PTAC3 (Plastid transcriptionally active 3), Arabidopsis thaliana

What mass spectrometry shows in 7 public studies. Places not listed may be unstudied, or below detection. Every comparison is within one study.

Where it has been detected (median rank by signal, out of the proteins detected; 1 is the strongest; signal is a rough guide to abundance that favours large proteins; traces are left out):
* rosette — #870 of 1600 (1 study)
* whole plant — #2600 of 10000 (1 study)

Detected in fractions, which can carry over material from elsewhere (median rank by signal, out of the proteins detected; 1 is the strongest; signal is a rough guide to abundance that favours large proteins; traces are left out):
* inflorescence, nuclei-enriched extract — #450 of 3200 (1 study)
* shoot, thylakoids — #420 of 2600 (1 study)

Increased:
* var1-1 mutant vs wild type, under cold stress at 12 °C — whole Arabidopsis thaliana plants — 5.6× (n=3)

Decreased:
* Cvi-0 vs Col-0, imbibed seeds, polysomal fraction — seeds of Arabidopsis thaliana accession Cvi-0 vs seeds of Arabidopsis thaliana accession Col-0 — 4.5× (n=3)

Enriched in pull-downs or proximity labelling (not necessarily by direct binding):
* YFP-RH3 pull-down vs untransformed control, Pst DC3000 (HopZ1a) inoculated — anti-GFP pull-downs from leaves of adult Arabidopsis thaliana plants inoculated with Pseudomonas syringae pv. tomato DC3000 (HopZ1a) — 4.1× (n=3)